Title: obp1, Oxysterol-binding protein-like protein 1 in Schizosaccharomyces pombe

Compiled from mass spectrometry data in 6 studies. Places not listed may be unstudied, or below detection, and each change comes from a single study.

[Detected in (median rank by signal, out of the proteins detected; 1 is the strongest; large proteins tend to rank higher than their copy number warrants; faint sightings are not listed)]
* cultured cells: no. 630 of 1800 (4 studies, 440 to 990)

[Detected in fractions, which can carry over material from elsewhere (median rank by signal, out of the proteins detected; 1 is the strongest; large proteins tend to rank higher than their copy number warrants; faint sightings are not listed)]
* cultured cells, culture medium: no. 310 of 2800 (1 study)

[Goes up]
* thiamine (6 h, slp1 repression) vs 0 h [fission yeast p41-nmt1:slp1 cells grown in EMM]: 1.5-fold (n=4)
* phosphate-free medium for 8 h vs before starvation [Schizosaccharomyces pombe whole-cell lysates]: 1.6-fold
* phosphate-free medium for 12 h vs before starvation [Schizosaccharomyces pombe whole-cell lysates]: 1.6-fold
* phosphate-free medium for 24 h vs before starvation [Schizosaccharomyces pombe whole-cell lysates]: 1.7-fold